# FECH – Ferrochelatase, Sus scrofa

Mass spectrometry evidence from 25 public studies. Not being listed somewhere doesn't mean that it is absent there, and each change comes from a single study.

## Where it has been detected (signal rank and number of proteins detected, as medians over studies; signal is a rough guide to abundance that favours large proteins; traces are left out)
- left ventricle | rank 550 of 5000 (1 study)
- left atrium | rank 760 of 5200 (1 study)
- right atrium | rank 800 of 5200 (1 study)
- right ventricle | rank 820 of 5000 (1 study)
- heart | rank 560 of 2400 (1 study)
- anterior pituitary cells | rank 1000 of 6400 (1 study)
- lung | rank 960 of 4600 (1 study)
- liver | rank 900 of 3700 (2 studies, 860 to 930)
- pituitary gland | rank 1400 of 6400 (1 study)
- heart left ventricle | rank 880 of 2400 (2 studies, 780 to 970)
- heart | rank 670 of 1400 (1 study)
- granulosa cells | rank 1000 of 3100 (1 study)
- caudate nucleus | rank 1500 of 5100 (1 study)
- kidney | rank 1200 of 3300 (1 study)
- pancreas | rank 1800 of 6500 (2 studies, 1300 to 2300)
- lung | rank 1400 of 4200 (2 studies, 1400 to 1500)
- artery | rank 1000 of 2100 (1 study)
- longissimus dorsi muscle | rank 1700 of 5100 (1 study)
- lung lower lobe | rank 1400 of 3200 (1 study)
- skeletal muscle | rank 1500 of 3000 (1 study)
- endometrium | rank 2000 of 5100 (1 study)
- lung upper lobe | rank 1500 of 2900 (1 study)
- airway leukocytes | rank 1400 of 2400 (1 study)
- peripheral blood mononuclear cells | rank 1800 of 2800 (1 study)
- cerebral cortex | rank 2300 of 4600 (1 study)
- pancreatic ductal organoids | rank 3400 of 8300 (1 study)
- cecum | rank 2200 of 3500 (1 study)
- jejunum | rank 2300 of 3500 (1 study)

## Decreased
- longissimus dorsi muscle of small-body Lijiang pigs; 6 months vs 0 months old, small-body Lijiang pigs: 1.6× (n=3)